== Mus musculus Actl9 Actin-like protein 9 ==

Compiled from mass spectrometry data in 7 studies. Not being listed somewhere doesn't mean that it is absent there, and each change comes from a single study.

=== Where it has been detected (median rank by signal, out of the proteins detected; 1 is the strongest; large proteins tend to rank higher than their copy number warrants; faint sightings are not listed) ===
round spermatids — rank 2100 of 5200 (1 study)
testis — rank 2500 of 5900 (3 studies, 2400 to 3600)
sperm — rank 2600 of 4700 (2 studies, 1600 to 3600)

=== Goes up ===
round spermatids vs late diplotene spermatocytes [sorted male germ cells from mouse testis]: quantified only in Round spermatids (n=3)

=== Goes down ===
Mov10l1 conditional knockout vs littermate control [testes of adult mice]: 6.3x (n=5)